# PF3D7_1211700, DNA helicase, Plasmodium falciparum [Q8I5T4]

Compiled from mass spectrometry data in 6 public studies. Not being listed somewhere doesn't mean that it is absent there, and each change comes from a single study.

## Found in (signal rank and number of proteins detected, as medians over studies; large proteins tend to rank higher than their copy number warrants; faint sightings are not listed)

* stage V gametocytes: no. 230 of 2300 (1 study)
* asexual blood stage (Plasmodium falciparum with Homo sapiens): no. 1400 of 5900 (1 study)
* cultured cells: no. 1600 of 3800 (2 studies, 1000 to 2200)
* gametocytes: no. 1800 of 4300 (1 study)
* cultured cells (Plasmodium falciparum with Homo sapiens): no. 1400 of 2500 (1 study)

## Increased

* asexual blood-stage Plasmodium falciparum 3D7 RBX1-HA DiCre parasites | rapamycin-induced RBX1 knockout vs DMSO, harvested at 44 h | 1.8-fold (n=5)
* Plasmodium falciparum gametocytes in cultured human red blood cells | GD1 knockout vs wild type, day 3 | 1.6-fold (n=5)

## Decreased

* Plasmodium falciparum parasites in cultured human red blood cells, whole cell lysate | GID1 knockout vs wild type | 3.7-fold (n=5)
* Plasmodium falciparum parasites in cultured human red blood cells, whole cell lysate | GID2 knockout vs wild type | 5.6-fold (n=5)
* Plasmodium falciparum IGP2 gametocytes in cultured human red blood cells | DPL deletion vs wild type, day 12 | 3.5-fold (n=4)

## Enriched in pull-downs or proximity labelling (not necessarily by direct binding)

* anti-HA immunoprecipitates from Plasmodium falciparum DiCre clone II3 parasites in human erythrocytes at 16 h post-invasion | PfAP2-P-3HA pull-down vs control pull-down | quantified only in PfAP2-P-3HA IP (n=3)